**PA14_53260, Tryptophan synthase beta chain-like PALP domain-containing protein, Pseudomonas aeruginosa [A0A0H2Z710]**

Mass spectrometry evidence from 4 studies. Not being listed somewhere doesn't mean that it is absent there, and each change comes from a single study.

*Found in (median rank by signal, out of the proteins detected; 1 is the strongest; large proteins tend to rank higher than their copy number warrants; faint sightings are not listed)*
• cultured cells | rank 1300 of 2700 (4 studies, 1200 to 2400)
• pellicle biofilm | rank 1100 of 1800 (1 study)

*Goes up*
• nutrient-replete growth vs 48 h nitrogen starvation [Pseudomonas aeruginosa UCBPP-PA14 cells in MOPS minimal medium]: 1.7-fold (n=4)